Title: SKN7 Transcription factor SKN7 in Saccharomyces cerevisiae

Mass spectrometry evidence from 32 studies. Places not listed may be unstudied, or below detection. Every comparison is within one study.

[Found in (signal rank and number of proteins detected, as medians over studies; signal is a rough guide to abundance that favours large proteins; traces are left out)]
* cultured cells	no. 2200 of 3800 (28 studies, middle half 2000 to 2500)

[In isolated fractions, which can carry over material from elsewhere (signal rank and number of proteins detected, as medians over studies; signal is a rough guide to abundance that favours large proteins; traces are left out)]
* cultured cells, chromatin	no. 930 of 4300 (2 studies, 660 to 1200)
* cultured cells, 24,000 g pellet	no. 1000 of 3400 (1 study)
* cultured cells, 12,000 g pellet	no. 1100 of 3600 (1 study)

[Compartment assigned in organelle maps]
* nucleus	yeast cells

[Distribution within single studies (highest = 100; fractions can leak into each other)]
* fractions of cultured cells: 12,000 g pellet 100, 24,000 g pellet 92, 6,000 g pellet 82, 78,000 g pellet 73, down to cytosol 12

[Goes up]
* nitrogen limitation (C/N 30) vs carbon limitation — Saccharomyces cerevisiae chemostat cultures at dilution rate 0.2 per hour — 1.4× (n=2)
* nitrogen limitation (C/N 50) vs carbon limitation — Saccharomyces cerevisiae chemostat cultures at dilution rate 0.2 per hour — 1.4× (n=2)

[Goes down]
* rpn4 deletion vs wild type, both untreated — wild-type Saccharomyces cerevisiae cells grown in SCD medium — 2.7× (n=4)
* Zeocin vs untreated, in wild-type cells — chromatin fraction of alpha-factor G1-arrested Saccharomyces cerevisiae cells — 2.2× (n=3)
* atg13 deletion vs wild type, both under nitrogen starvation — Saccharomyces cerevisiae W303-derived yeast cells — 1.9× (n=3)
* atg13 pho81 double deletion vs wild type, both under nitrogen starvation — Saccharomyces cerevisiae W303-derived yeast cells — 1.5× (n=3)

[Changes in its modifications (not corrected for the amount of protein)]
* S200 phosphorylation (P38889): nitrogen starvation vs exponential growth, wild type — Saccharomyces cerevisiae wild-type cells grown in synthetic dextrose complete medium — 1.7× lower (n=6)
* S51 phosphorylation (P38889): nitrogen starvation vs exponential growth, wild type — Saccharomyces cerevisiae wild-type cells grown in synthetic dextrose complete medium — 1.7× higher (n=6)